## TAF9 – Transcription initiation factor TFIID subunit 9 in Arabidopsis thaliana [Q9SYH2]

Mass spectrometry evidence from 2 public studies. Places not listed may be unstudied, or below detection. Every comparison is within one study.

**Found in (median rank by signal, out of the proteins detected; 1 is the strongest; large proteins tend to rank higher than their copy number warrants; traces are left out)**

- seedling [no. 3400 of 6800 (1 study)]

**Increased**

- 72 h white light vs 0 h (etiolated) — whole seedlings of Arabidopsis thaliana Col-0 grown 3 days in the dark — 2.6-fold (n=3)
- 96 h white light vs 0 h (etiolated) — whole seedlings of Arabidopsis thaliana Col-0 grown 3 days in the dark — 3.3-fold (n=3)